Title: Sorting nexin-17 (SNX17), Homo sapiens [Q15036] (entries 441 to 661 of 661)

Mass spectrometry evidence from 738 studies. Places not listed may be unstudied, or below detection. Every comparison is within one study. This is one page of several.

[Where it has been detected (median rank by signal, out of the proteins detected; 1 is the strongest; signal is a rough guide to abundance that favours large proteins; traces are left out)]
* skin tumor | #4200 of 6500 (1 study)
* Huh7 cells (Homo sapiens with MERS coronavirus) | #4300 of 6900 (1 study)
* SK-N-BE(2) cells (Homo sapiens with Human alphaherpesvirus 3) | #3900 of 5600 (1 study)
* colorectal cancer organoids | #4100 of 6200 (1 study)
* SET-2 cells | #4000 of 5900 (1 study)
* Kasumi-1 cells | #4100 of 5900 (1 study)
* ME-1 cells | #4000 of 5800 (1 study)
* jejunal mucosa | #4300 of 6400 (1 study)
* Huh7 cells (Homo sapiens with SARS coronavirus) | #4300 of 6500 (1 study)
* MCF7 and T47D cells | #4600 of 7400 (1 study)
* EBC-1 cells | #4500 of 7100 (1 study)
* jejunal enterocytes | #4300 of 6200 (1 study)
* head and neck squamous cell carcinoma tumor | #5400 of 9200 (1 study)
* urothelial cells | #4900 of 7500 (1 study)
* mesangial cells | #4700 of 6800 (1 study)
* pancreatic neuroendocrine neoplasm | #4800 of 7000 (1 study)
* urothelial cells (Homo sapiens with BK polyomavirus) | #5000 of 7500 (1 study)
* VCaP cells | #4900 of 7100 (1 study)
* D283 Med cells | #5700 of 9600 (1 study)
* MEG-01 cells | #5100 of 7400 (1 study)
* hippocampal graft (Homo sapiens with Mus musculus) | #5200 of 7600 (1 study)
* LS180 cells | #6400 of 11000 (1 study)

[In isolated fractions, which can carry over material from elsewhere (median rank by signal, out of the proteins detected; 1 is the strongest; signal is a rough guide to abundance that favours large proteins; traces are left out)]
* IMR-90 cells, insoluble fraction | #720 of 7300 (1 study)
* myoblasts, membranes | #480 of 3000 (1 study)
* angular gyrus, sarkosyl-insoluble fraction | #810 of 7500 (1 study)
* A549 cells, early endosomes (Homo sapiens with Influenza A virus) | #850 of 7400 (1 study)
* vascular smooth muscle cells, extracellular vesicles | #670 of 3900 (1 study)
* ARPE-19 cells, early endosomes | #590 of 2600 (1 study)
* A549 cells, late endosomes (Homo sapiens with Influenza A virus) | #1100 of 7200 (1 study)
* NGP cells, plasma membrane | #960 of 5500 (1 study)
* MRC-5 cells, membranes | #700 of 2800 (1 study)
* HEK293T cells, lysosomes | #760 of 2600 (1 study)
* engineered vascular tissue, ECM-enriched extract (guanidine) | #1400 of 7800 (1 study)
* foreskin fibroblasts, cytoplasm | #1300 of 5900 (1 study)
* engineered vascular tissue, soluble extract | #1800 of 8100 (1 study)

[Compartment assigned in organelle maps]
* cytosol | NCI-H1568 cells, NCI-H2009 cells
* cytosol, including cytoskeleton | HCC827 cells, NCI-H322 cells
* plasma membrane (UniProt gives cytoplasm and early endosome) | A549 cells

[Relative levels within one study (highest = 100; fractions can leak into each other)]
* pleura cancer cell lines 100, thyroid cancer cells 72, stomach cancer cell lines 70, kidney cancer cell lines 70, down to biliary tract cancer cell lines 38
* hepatic stellate cells 100, Kupffer cells 55, liver sinusoidal endothelial cells 48, hepatocytes 21
* foreskin fibroblasts 100, embryoid bodies 31, induced pluripotent stem cells 30
* foreskin fibroblasts 100, embryonic stem cells 57, embryoid bodies 56
* SKM-1 cells 100, SIG-M5 cells 81, OCI-AML3 cells 77, SD-1 cells 72, down to UT-7 cells 18
* SK-MEL-3 cells 100, SH-4 cells 90, G-361 cells 77, RPMI-7951 cells 50, down to A375 cells 39
* TALL-104 cells 100, Kasumi-2 cells 70, Kasumi-10 cells 62, MOLT-17 cells 60, down to TANOUE cells 28
* COR-L24 cells 100, TT cells 75, SU.86.86 cells 47, KYSE-270 cells 21
* HUVEC 100, iPSC-derived endothelial cells 83, induced pluripotent stem cells 28
* fractions of trophectoderm stem cells: extracellular vesicles 100, whole 50
* HLF cells 100, HLE cells 99, SNU-182 cells 78, SNU-387 cells 74, down to Hep3B cells 35
* A431 cells 100, LPS141 cells 86, SK-MEL-2 cells 85, BLM cells 83, down to K562 cells 28
* SW1990 cells 100, MIA PaCa-2 cells 92, HPAC cells 70, PANC-1 cells 51, down to AsPC-1 cells 23
* HLF cells 100, HLE cells 99, SNU-182 cells 78, PH5CM-LTb1 cells 75, down to Hep3B cells 35
* SK-OV-3 cells 100, CaOV3 cells 76, ES-2 cells 71, IGROV1 cells 70, down to KURAMOCHI cells 26
* NOMO-1 cells 100, K562 cells 67, MOLM-16 cells 40
* fractions of MDA-MB-231 cells: small extracellular vesicles 100, blebbisomes 55, motile vesicles 28, large extracellular vesicles 17

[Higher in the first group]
* human ASC/TERT1 adipose-derived mesenchymal stem cells carrying an empty vector; osteogenic induction for 14 days vs growth medium (day 0), mock control cells: 1.6x (n=3)
* human BT-549 breast cancer cells vs human MCF-10A breast epithelial cells; BT-549 triple-negative breast cancer cells vs non-tumorigenic MCF-10A cells: 1.5x (n=9)
* primary chronic lymphocytic leukemia B cells from peripheral blood of patients, cultured ex vivo; 96 h after BCR stimulation vs before stimulation: 1.6x (n=6)
* primary human coronary artery endothelial cells cultured for 7 days; 1% O2 vs 20% O2 for 7 days: 2.4x (n=5)
* 10-week cortical organoids differentiated from human induced pluripotent stem cells vs human induced pluripotent stem cells (UCLiOO017-A-1 line); cortical organoids (BrainPhys medium) vs undifferentiated iPSCs: 1.5x (n=3)
* FACS-sorted erythroid cells from in vitro differentiation of human CD34+ hematopoietic stem and progenitor cells; orthochromatic stage vs polychromatophilic stage: 1.9x (n=4)
* esophageal biopsies from humans; Barrett's esophagus vs normal esophagus: 5.1x (n=5)
* human HAP1 cells; IFNα2a vs untreated, in USP18 knockout: quantified only in KO + IFN (n=3)
* human HCC827 lung adenocarcinoma cells; gefitinib-resistant HCC827/GR vs parental HCC827: 1.6x (n=3)
* human HEK293 cells; AOX expression in COX6B1 knockout vs COX6B1 knockout: 1.6x (n=3)
* human HEK293T cells; OX40L overexpression vs wild type: quantified only in OX40L cells (n=4)
* human HEK293T cells; chronic heat stress 39 °C for 1 day vs 37 °C, wild type: 2.3x (n=3)
* human HEK293T cells; chronic heat stress 39 °C for 4 days vs 37 °C, wild type: 1.7x (n=3)
* extracellular vesicles from human HEK-293T cells; TSPAN3 overexpression vs CD63 overexpression: 8.2x (n=3)
* lysosomes purified from human HEK293T cells; LYSET knockout vs wild type: 4x (n=3)
* human iPSC-derived cells carrying doxycycline-inducible NGN2, cultured feeder-free; day 7 of neuronal induction vs undifferentiated iPSCs: 2.2x (n=3)
* human iPSC-derived cells carrying doxycycline-inducible NGN2, cultured feeder-free; day 14 of neuronal induction vs undifferentiated iPSCs: 2.2x (n=3)
* human iPSC-derived endothelial cells vs human induced pluripotent stem cells; iPSC-derived endothelial cells (day 21) vs undifferentiated iPSCs: 2.5x (n=3)
* human induced pluripotent stem cells differentiated into keratinocytes in culture; passage 0 vs day 17 of differentiation: 1.7x (n=5)
* human Ff-I01 iPSCs differentiated into hepatocyte-like cells in 2D culture; day 13 of differentiation vs day 0 iPSCs: 1.5x (n=3)
* human Ff-I01 iPSCs differentiated into hepatocyte-like cells in 2D culture; day 21 of differentiation vs day 0 iPSCs: 1.4x (n=3)
* lysosomes isolated by Lyso-IP from human K562 CRISPRi cells (total lysosomal extract); MYLIP knockdown vs non-targeting control: 2x (n=3)
* lysosomes isolated by Lyso-IP from human K562 CRISPRi cells (total lysosomal extract); ATP6V1E1 knockdown vs non-targeting control: 1.8x (n=3)
* human MDA-MB-231 breast cancer cells; PLXNB2 siRNA knockdown vs control siRNA, both as clusters: 1.9x (n=3)
* human MDA-MB-231 breast cancer cells; palbociclib (7 days) vs DMSO, in serum-containing medium: 1.3x (n=2)
* human MDA-MB-231 breast cancer cells vs human MCF-10A breast epithelial cells; MDA-MB-231 triple-negative breast cancer cells vs non-tumorigenic MCF-10A cells: 2.1x (n=9)
* human MIA PaCa-2 pancreatic cancer cells; JPH203 plus MK-2206 vs JPH203 alone: 1.4x (n=3)
* human PC3 prostate cancer cells vs human RWPE-1 benign prostate epithelial cells; PC3 prostate cancer cells vs benign RWPE-1 cells, both in MEM: 1.8x (n=3)
* human ReNcell neural stem cells differentiated into neurons; day 18 vs day 0 of neuronal induction, 3D culture: 1.4x (n=2)
* human SH-SY5Y neuroblastoma cells; heterozygous USP7 knockout vs wild type, undifferentiated: 1.6x (n=3)
* human SK-N-BE2 neuroblastoma cells; VZV infection (22 h) vs uninfected: 2.3x (n=4)
* human SK-N-BE2 neuroblastoma cells; VZV infection (30 h) vs uninfected: 2x (n=4)
* PMA-differentiated human THP-1 macrophages vs human THP-1 cells; PMA-differentiated M0 macrophages vs undifferentiated THP-1 monocytes: 1.6x (n=3)
* small extracellular vesicles from human triple-negative breast cancer cells; chloroquine vs untreated: 1.5x (n=3)
* small extracellular vesicles from human triple-negative breast cancer cells; chloroquine vs untreated, both in MAP1LC3B knockout: 1.6x (n=2)

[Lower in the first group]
* human A375 melanoma cells; CR-1-31-B (10 nM, 36 h) vs DMSO: 1.6x (n=4)
* BRAF-inhibitor-resistant human A375R melanoma cells selected with PLX4032; CR-1-31-B (10 nM, 36 h) vs DMSO: 1.9x (n=4)
* human A549 cells; PR8 wild-type influenza A virus infection vs mock: 1.7x (n=6)
* human A549-ACE2 cells; tubercidin vs DMSO, SARS-CoV infected: 1.6x (n=4)
* human A549-ACE2 cells; tubercidin vs DMSO, SARS-CoV-2 infected: 1.6x (n=4)
* primary human brain astrocytes cultured from healthy cortical tissue; HIV-1 and SARS-CoV-2 co-infection vs mock: 1.4x (n=3)
* human DU145 prostate cancer cells; GC7 vs untreated: 1.9x (n=3)
* human HEK293 cells; MRPS27 knockout vs wild type: quantified only in wild-type (n=4)
* human HEK293 cells; BI03058451 (1 µM, 24 h) vs DMSO: 2.2x (n=3)
* human HEK293 cells; cycloheximide (100 µg/ml, 24 h) vs DMSO: 2.2x (n=3)
* human HEK293 cells; CC-885 (1 µM, 24 h) vs DMSO: 2.1x (n=3)
* human HEK293 cells; COX6B1 knockout vs wild type: 1.8x (n=3)
* human HEK293 cells; ATP5F1B knockout vs wild type: 1.5x (n=3)
* human HEK293 wild-type cells; hypoxia (1% O2, 1 week) vs normoxia (21% O2): 1.8x (n=3)
* human HEK cells with inducible His-tagged SPG7; doxycycline-induced SPG7 E409Q vs uninduced (DMSO): 1.8x (n=5)
* extracellular vesicles from human HEK-293T cells; TSPAN2 overexpression vs CD63 overexpression: 4.4x (n=3)
* human HEK293T cells; DMAC1 knockout vs wild type: 2.1x (n=3)
* human HEK293T cells; NDUFAF4 knockout vs wild type: 1.5x (n=3)
* human HepG2 hepatoma cells; acetaminophen plus interleukin-6 vs interleukin-6 alone: 1.6x (n=3)
* human HepG2 hepatoma cells; diclofenac plus interleukin-6 vs interleukin-6 alone: 1.6x (n=3)
* human HepG2 hepatoma cells; diclofenac vs DMSO vehicle: 1.6x (n=3)
* human HFF-1 foreskin fibroblasts; HCMV infection (48 h) vs mock, in wild-type cells: 1.7x (n=4)
* human HFF-1 foreskin fibroblasts; HCMV infection (72 h) vs mock, in wild-type cells: 1.6x (n=4)
* human HFF-1 foreskin fibroblasts; HCMV infection (48 h) vs mock, in ZAP knockout cells: 1.7x (n=4)
* human HFF-1 foreskin fibroblasts; HCMV infection (72 h) vs mock, in ZAP knockout cells: 1.8x (n=4)
* human HL-60 acute myeloid leukemia cells; venetoclax-azacitidine resistant subline vs parental: 1.6x (n=4)
* human HMC3 microglial cells; narciclasine (24 h) vs DMSO: 1.9x (n=3)
* human HT-1080 fibrosarcoma cells; miR-940 overexpression vs control pre-miR transfection: 5.4x (n=4)
* human HT29 colorectal cancer cells; PHD2 and GSTP1 double knockout vs control: 1.7x (n=3)
* human Huh7.5 hepatoma cells transduced with lentivirus; Zika virus infection vs mock, in empty-vector control cells: 1.8x (n=4)
* day-12 induced neurons derived from human H9 embryonic stem cells; FAM134A/B/C, TEX264 and CCPG1 quintuple knockout vs wild type: 1.3x (n=3)
* human induced pluripotent stem cells 201B7 vs human dermal fibroblasts HDF1388 in culture; iPSC 201B7 vs parental dermal fibroblasts: 2.1x (n=3)
* human Ff-I01 iPSCs differentiated into hepatocyte-like cells in 2D culture; day 7 of differentiation vs day 0 iPSCs: 1.7x (n=3)
* human Ff-I01 iPSCs differentiated into hepatocyte-like cells in 2D culture; day 9 of differentiation vs day 0 iPSCs: 1.5x (n=3)
* human K562 chronic myeloid leukemia cells and their imatinib-resistant derivative ImR; imatinib-resistant ImR vs parental K562, both drug-free: 1.3x (n=4)
* human LM3 hepatocellular carcinoma cells; MALAT1 knockdown vs negative control: 2x (n=3)
* human LNCaP cells; compound T (48 h) vs DMSO: 6.6x (n=3)
* human LUHMES cells differentiated towards neurons in culture; day 15 of differentiation vs day 0, wild type: 2x (n=3)
* monocyte-derived myeloid cells from healthy human blood donors vs monocytes from healthy human blood donors; M1 macrophages vs monocytes: 2.1x (n=3)
* human MCF-7 breast cancer cells; human plasma-like medium vs conventional DMEM, both in 2D culture: 1.6x (n=4)
* human MCF7 breast cancer cells; tamoxifen-resistant (TAMR) vs parental, both serum-starved and unstimulated: 2.9x (n=3)
* human MCF7 breast cancer cells; long-term estrogen-deprived (LTED) cells in their own estrogen-free medium vs parental cells in normal medium: 1.8x (n=3)
* human MCF7 breast cancer cells; long-term estrogen deprivation vs parental regular medium: 1.8x (n=3)
* human MDA-MB-231 triple-negative breast cancer cells; cisplatin-resistant vs cisplatin-sensitive: 1.6x (n=3)
* human MDA-MB-231 breast cancer cells; Melbourne Medium vs conventional DMEM, both in 2D culture: 3.1x (n=4)
* human MIA PaCa-2 pancreatic cancer cells; JPH203 vs untreated: 1.4x (n=3)
* extracellular vesicles secreted by human MOLM-14 acute myeloid leukemia cells; 100 nM crenolanib vs DMSO control: 1.4x (n=3)
* human NB1 neuroblastoma cells; ALKAL2 with lorlatinib vs ALKAL2 alone, 24 h: 1.4x (n=2)
* human NCI-H1944 lung adenocarcinoma cells; IFN-γ (48 h) vs no IFN-γ, both with PTP4A1 siRNA: 1.3x (n=3)
* human PaTu-8902 pancreatic cancer cells; 500 nM brequinar (7 days) vs DMSO: 1.6x (n=3)
* human PaTu-8902 pancreatic cancer cells; 5 uM brequinar (7 days) vs DMSO: 2.2x (n=3)
* human PC3 cells; compound T (48 h) vs DMSO: 4.9x (n=3)
* in vitro differentiated human SGBS adipocytes; 10 µM TBBPA vs DMSO (8 days): 1.7x (n=4)
* human SH-SY5Y neuroblastoma cells; differentiation for 10 days vs undifferentiated, wild type: 1.6x (n=3)
* human SW1222 colorectal cancer cells; hypoxia vs normoxia, both at pH 6.4: 1.7x (n=3)
* human SW1222 colorectal cancer cells; acidic pH 6.4 vs pH 7.4, both in hypoxia: 1.8x (n=3)
* human SW620 colorectal adenocarcinoma cells vs human SW480 colorectal adenocarcinoma cells; SW620 vs SW480 cells: 1.5x (n=3)
* human U-2 OS osteosarcoma cells; CPSF6 knockdown vs non-silencing control, both at 37 °C: 1.6x (n=4)
* human U-2 OS osteosarcoma cells; CPSF6 knockdown vs non-silencing control, both at 32 °C: 1.6x (n=4)
* human U-2 OS osteosarcoma cells; CPSF6 knockdown vs non-silencing control, both at 39 °C: 1.7x (n=4)
* human U937 promonocytic cells; DON plus prostratin vs untreated: 1.4x (n=3)

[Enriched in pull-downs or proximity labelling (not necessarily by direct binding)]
* glutathione-Sepharose pull-downs from human 293T cell lysate; GST-Spike tail (1237-1273) pull-down vs GST alone: quantified only in Full tail (n=3)
* anti-HA pull-downs from human A549 cells expressing HA-tagged viral proteins; HA-SARS-CoV-2 ORF3 pull-down vs control pull-down: 7.7x (n=4)
* streptavidin pull-downs of BioID-labelled proteins from human Flp-In T-REx 293 cells; PIH1D1 BioID vs EGFP BioID, with FBS: quantified only in PIH1D1 FBS (n=3)
* streptavidin pull-downs of BioID-labelled proteins from human Flp-In T-REx 293 cells; PIH1D1 BioID vs EGFP BioID, starvation: quantified only in PIH1D1 starved (n=3)
* streptavidin pull-downs of BioID-labelled proteins from human Flp-In T-REx 293 cells; RPAP3 BioID vs EGFP BioID, with FBS: quantified only in RPAP3 FBS (n=3)
* anti-FLAG pull-downs from human MDA-MB-231 cells; Flag-UBL3 pull-down vs Flag empty vector: 27x (n=3)
* streptavidin pull-downs of biotinylated proteins from human MRC-5/hTERT lung fibroblasts expressing TurboID fusions; IFNAR1-TurboID vs Lyn11-GFP-TurboID, no IFN-α2: 3.5x (n=2)

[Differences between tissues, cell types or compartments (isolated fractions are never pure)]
* archival FFPE triple-negative breast cancer tissue, laser-microdissected cellular neighborhoods; immune-enriched vs tumor-enriched cellular neighborhood: 2x higher (n=4)
* Homo sapiens CD4+ T cells; nucleus vs cytosol, resting cells: 4.6x lower (n=3)
* Homo sapiens CD4+ T cells; membrane/organelle fraction vs cytosol, resting cells: 3.4x lower (n=3)
* Homo sapiens; fibroblasts vs iPSCs: 3.3x higher (n=3)
* Homo sapiens; foreskin fibroblasts vs H9 embryonic stem cells: 1.5x higher (n=3)
* Homo sapiens; foreskin fibroblasts vs HS980 embryonic stem cells: 1.7x higher (n=3)
* Homo sapiens foreskin fibroblasts; nuclear vs cytoplasmic fraction, mock-infected: 2.6x lower (n=3)
* Homo sapiens HEK293F cells; nuclear fraction vs cytoplasmic fraction: 2.4x lower (n=4)
* human HEK293T cells expressing cleavable epitope-tagged SEC61b; microsomes vs cell lysate: 1.4x lower (n=3)
* Homo sapiens; hepatic stellate cells vs hepatocytes: 4.7x higher (n=3)
* Homo sapiens; HUVECs vs iPSCs: 2.7x higher (n=3)
* extracellular vesicles from conditioned medium of human Jurkat cells; 100,000 g pellet vs 10,000 g pellet: 1.9x higher (n=3)
* Homo sapiens; KURAMOCHI vs OVSAHO cells: 2x lower (n=6)
* Homo sapiens; KURAMOCHI vs CAOV3 cells: 2.8x lower (n=6)
* extracellular vesicles from human MDA-MB-231 breast cancer cells; MoVes vs small EVs: 3.5x lower (n=3)
* human neural stem cells; nucleus vs whole cell input: 1.8x lower (n=4)
* human neural stem cells; nucleus vs cytosol: 1.8x lower (n=4)
* Homo sapiens; islets vs exocrine tissue, non-pregnant: 1.6x higher (n=6)
* Homo sapiens trophectoderm stem cells; extracellular vesicles vs whole cell lysate: 2.1x higher (n=6)

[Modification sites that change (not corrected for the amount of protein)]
* K435 acetylation (Q15036): human HAP1 cells; MS-275 (3 µM, 24 h) vs untreated: 1.3x lower (n=3)
* S331 phosphorylation (Q15036): washed blood platelets from healthy adult volunteers; CRP-XL (10 µg/ml, 5 min) vs resting: 1.3x lower (n=5)
* S331 and/or S336 phosphorylation (Q15036): differentiated human SGBS adipocytes at day 12 vs human SGBS preadipocytes; differentiated adipocytes (solvent) vs preadipocytes: 2.2x lower (n=4)
* S336 phosphorylation (Q15036): human retinal pigment epithelial cells; USP7 inhibitor (2 h) vs untreated: 1.3x lower (n=3)
* S336 phosphorylation (Q15036): human retinal pigment epithelial cells; USP7 inhibitor (4 h) vs untreated: 1.5x lower (n=2)
* S407 phosphorylation (Q15036): human BL-2 Burkitt lymphoma cells; 30 min anti-IgM stimulation vs unstimulated, both with DMSO solvent: 1.3x higher (n=2)
* S409 phosphorylation (Q15036): washed blood platelets from healthy adult volunteers; CRP-XL (10 µg/ml, 5 min) vs resting: 1.3x higher (n=5)
* S409 phosphorylation (Q15036): human cardiac myocytes (HCM) in culture; 10% serum (10 min) vs untreated: 9.1x higher (n=4)
* S409 phosphorylation (Q15036): human RPE1 epithelial cells; DYRK1B-SFB overexpression (doxycycline, 36 h) vs DYRK1B control line: 1.8x higher (n=2)
* S409 phosphorylation (Q15036): human SW837 colorectal cancer cells; MRTX1257 (72 h) vs DMSO: 1.6x higher (n=4)
* S415 phosphorylation (Q15036): human BL-2 Burkitt lymphoma cells; 30 min anti-IgM stimulation vs unstimulated, both with DMSO solvent: 1.5x higher (n=2)
* S415 phosphorylation (Q15036): human DLD-1 cells; 10% serum (10 min) vs untreated: 3.2x higher (n=4)
* S415 phosphorylation (Q15036): human HaCaT cells; 10% serum (10 min) vs untreated: 5.4x higher (n=4)
* S415 phosphorylation (Q15036): human PANC-1 pancreatic carcinoma cells; vvDD-IL2 vaccinia virus infection vs mock: 1.6x higher (n=4)
* S415 phosphorylation (Q15036): human skin-derived mast cells cultured from skin; SCF (8 min) vs untreated: 14x higher (n=3)
* S415 phosphorylation (Q15036): human skin-derived mast cells cultured from skin; SCF (30 min) vs untreated: 25x higher (n=3)
* S415 phosphorylation (Q15036): human skin-derived mast cells cultured from foreskin tissue; SCF (8 min) vs untreated: 14x higher (n=3)
* S415 phosphorylation (Q15036): human skin-derived mast cells cultured from foreskin tissue; SCF (30 min) vs untreated: 25x higher (n=3)
* S415 and/or S421 phosphorylation (Q15036): human foreskin fibroblast HFF-1 cells; monkeypox virus infection (24 h) vs mock: quantified only in MPXV 24 h (n=5)
* S421 phosphorylation (Q15036): human ACHN kidney cancer cells with RICTOR shRNA vs human ACHN kidney cancer cells with scrambled shRNA; RICTOR shRNA vs scrambled shRNA, both not irradiated: 2.1x higher (n=4)
* S421 phosphorylation (Q15036): human HCT116 cells; Salmonella infection (30 min) vs uninfected: 1.8x higher (n=3)
* S421 phosphorylation (Q15036): human HCT116 cells; Salmonella infection for 2 h vs 30 min: 1.6x lower (n=3)
* S421 phosphorylation (Q15036): human PANC-1 pancreatic carcinoma cells; vvDD-IL2 vaccinia virus infection vs mock: 1.9x higher (n=4)
* S421 phosphorylation (Q15036): human skin-derived mast cells cultured from skin; SCF (30 min) vs untreated: 2.6x higher (n=3)
* S421 phosphorylation (Q15036): human skin-derived mast cells cultured from foreskin tissue; SCF (30 min) vs untreated: 2.6x higher (n=3)
* S421 phosphorylation (Q15036): human SW-480 colorectal adenocarcinoma cells; LB-100 (4 µM, 12 h) vs untreated: 1.7x lower (n=4)
* S434 phosphorylation (Q15036): human HCT116 cells; Salmonella infection (30 min) vs uninfected: 5.6x higher (n=3)
* S434 phosphorylation (Q15036): human HCT116 cells; Salmonella infection (2 h) vs uninfected: 3x higher (n=3)
* S437 phosphorylation (Q15036): human HCT116 cells; Salmonella infection (30 min) vs uninfected: 4.1x higher (n=3)
* S437 phosphorylation (Q15036): human HCT116 cells; Salmonella infection (2 h) vs uninfected: 2.2x higher (n=3)
* S437 phosphorylation (Q15036): human HCT116 cells; Salmonella infection for 2 h vs 30 min: 1.9x lower (n=3)
* S437 phosphorylation (Q15036): human OVCAR5 ovarian cancer cells; cisplatin for 24 h vs untreated, V5-CT45 cells: 2x higher (n=4)
* S437 phosphorylation (Q15036): human retinal pigment epithelial cells; USP7 inhibitor (2 h) vs untreated: 2x lower (n=3)
* S437 phosphorylation (Q15036): human retinal pigment epithelial cells; USP7 inhibitor (4 h) vs untreated: 2.5x lower (n=2)
* S437 and/or S440 phosphorylation (Q15036): human ML-1 cells; 10% serum (10 min) vs untreated: 2.9x higher (n=4)
* S440 phosphorylation (Q15036): human HCT116 cells; Salmonella infection (30 min) vs uninfected: 4.5x higher (n=3)
* S440 phosphorylation (Q15036): human HCT116 cells; Salmonella infection (2 h) vs uninfected: 2.8x higher (n=3)
* S440 phosphorylation (Q15036): human Jurkat T cells; activation for 6 h vs unstimulated: 2x lower (n=3)
* S440 phosphorylation (Q15036): human OVCAR5 ovarian cancer cells; cisplatin for 24 h vs untreated, V5-CT45 cells: 2x higher (n=4)
* S440 phosphorylation (Q15036): human retinal pigment epithelial cells; okadaic acid vs untreated: 1.5x higher (n=3)
* S440 phosphorylation (Q15036): human skin-derived mast cells cultured from skin; SCF (8 min) vs untreated: 1.6x higher (n=3)
* S440 phosphorylation (Q15036): human skin-derived mast cells cultured from skin; SCF (30 min) vs untreated: 1.6x higher (n=3)
* S440 phosphorylation (Q15036): human skin-derived mast cells cultured from foreskin tissue; SCF (8 min) vs untreated: 1.6x higher (n=3)
* S440 phosphorylation (Q15036): human skin-derived mast cells cultured from foreskin tissue; SCF (30 min) vs untreated: 1.6x higher (n=3)